Oryza sativa Os02g0670500 – Os02g0670500 protein

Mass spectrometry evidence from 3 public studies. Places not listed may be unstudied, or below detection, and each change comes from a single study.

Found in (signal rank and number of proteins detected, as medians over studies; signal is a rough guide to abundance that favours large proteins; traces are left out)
- shoot — rank 1900 of 4300 (1 study)
- seed — rank 2500 of 6000 (1 study)
- shoot (Oryza sativa with Rhizoctonia solani) — rank 2500 of 4300 (1 study)
- leaf — rank 4600 of 7500 (1 study)

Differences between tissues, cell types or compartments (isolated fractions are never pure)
- Oryza sativa | seed vs leaf | quantified only in seed (n=3)